**Protein S100 (S100A4) in Equus caballus**

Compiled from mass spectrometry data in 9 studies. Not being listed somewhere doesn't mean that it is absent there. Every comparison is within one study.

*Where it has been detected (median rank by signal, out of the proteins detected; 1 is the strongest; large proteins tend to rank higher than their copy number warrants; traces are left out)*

superficial digital flexor tendon  no. 25 of 4600 (1 study)
deep digital flexor tendon  no. 24 of 3900 (1 study)
common digital extensor tendon  no. 24 of 3800 (1 study)
endometrium  no. 39 of 2000 (1 study)
articular cartilage  no. 170 of 3000 (1 study)
myofibroblasts  no. 240 of 3200 (1 study)
synovial fluid  no. 190 of 670 (1 study)
left atrium  no. 610 of 3100 (3 studies, 370 to 1600)
right atrium  no. 1100 of 3900 (2 studies, 670 to 1500)
right ventricle  no. 1700 of 4600 (1 study)
left ventricle  no. 1700 of 3600 (2 studies, 1100 to 2300)

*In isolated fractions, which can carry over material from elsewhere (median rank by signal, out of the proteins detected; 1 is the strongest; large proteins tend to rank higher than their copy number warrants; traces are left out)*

blood plasma, depleted of abundant proteins  no. 270 of 930 (1 study)